**Small ribosomal subunit protein mS33 (Mrps33), Rattus norvegicus**

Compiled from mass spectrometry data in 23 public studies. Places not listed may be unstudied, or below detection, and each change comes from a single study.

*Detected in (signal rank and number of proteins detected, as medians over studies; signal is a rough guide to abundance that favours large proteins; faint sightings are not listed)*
lung | rank 1200 of 5100 (1 study)
skeletal muscle | rank 1300 of 3400 (1 study)
testis | rank 1900 of 5600 (1 study)
glomerulus | rank 2100 of 6200 (1 study)
cardiomyocytes | rank 1700 of 4000 (1 study)
atrial cardiomyocytes | rank 1900 of 4400 (1 study)
heart left ventricle | rank 1700 of 3300 (2 studies, 1300 to 2000)
left ventricle | rank 2200 of 5400 (1 study)
INS-1 cells | rank 2200 of 5000 (1 study)
kidney tubules | rank 2400 of 5900 (1 study)
primitive heart tube | rank 3000 of 7100 (1 study)
INS-1E cells | rank 3600 of 10000 (1 study)
R28 cells | rank 2300 of 4200 (1 study)
right ventricle | rank 2700 of 5300 (1 study)
heart | rank 2800 of 5400 (4 studies, 1600 to 3500)
heart primordium | rank 3400 of 7200 (1 study)
right atrium | rank 3000 of 5700 (1 study)
cultured neuronal cells | rank 3300 of 6300 (1 study)
left atrium | rank 3100 of 5600 (1 study)
liver | rank 2700 of 4100 (3 studies, 2200 to 3900)
bone marrow mesenchymal stromal cells | rank 3700 of 7300 (1 study)
kidney | rank 3700 of 7300 (3 studies, 1400 to 4000)
frontal cortex | rank 3800 of 6700 (1 study)
hippocampus | rank 5200 of 8500 (2 studies, 4500 to 5900)

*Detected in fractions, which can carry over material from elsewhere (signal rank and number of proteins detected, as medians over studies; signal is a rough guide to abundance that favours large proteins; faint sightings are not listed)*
INS-1E cells, membranes | rank 1700 of 9300 (1 study)

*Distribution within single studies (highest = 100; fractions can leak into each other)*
fractions of INS-1E cells: membranes 100, whole 38, nucleus 35

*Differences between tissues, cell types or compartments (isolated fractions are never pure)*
membrane fraction vs total lysate, in Rattus norvegicus INS-1E cells: 2.2-fold higher (n=3)
left atrium vs left ventricle, in heart tissue of rats: 2.3-fold lower (n=3)
testis vs kidney, in Rattus norvegicus: 1.6-fold lower (n=4)